KIN3 Serine/threonine-protein kinase KIN3 in Saccharomyces cerevisiae

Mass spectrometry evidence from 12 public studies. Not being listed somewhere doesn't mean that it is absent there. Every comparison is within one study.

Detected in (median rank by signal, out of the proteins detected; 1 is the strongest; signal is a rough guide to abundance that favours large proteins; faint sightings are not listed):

- cultured cells | rank 2500 of 4400 (9 studies, middle half 2300 to 2900)

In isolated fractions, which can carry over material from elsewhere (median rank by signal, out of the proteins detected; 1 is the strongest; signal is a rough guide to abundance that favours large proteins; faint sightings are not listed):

- cultured cells, 78,000 g pellet | rank 360 of 2800 (1 study)
- cultured cells, 24,000 g pellet | rank 480 of 3400 (1 study)
- cultured cells, 12,000 g pellet | rank 600 of 3600 (1 study)
- cultured cells, 6,000 g pellet | rank 840 of 4000 (1 study)

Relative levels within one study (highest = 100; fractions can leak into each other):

- fractions of cultured cells: 78,000 g pellet 100, 24,000 g pellet 81, 12,000 g pellet 76, 6,000 g pellet 62, down to 1,000 g pellet 23

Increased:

- 2 h recovery vs YPE growth, wild type — Saccharomyces cerevisiae cells — 2.4-fold (n=3)

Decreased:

- 2 h glycerol at 37°C vs glucose, wild type — Saccharomyces cerevisiae BY4741 cells — 1.6-fold (n=4)
- desiccated and rehydrated soluble fraction vs total lysate — clarified lysate of Saccharomyces cerevisiae BY4742 cells from log-phase culture — 1.6-fold (n=3)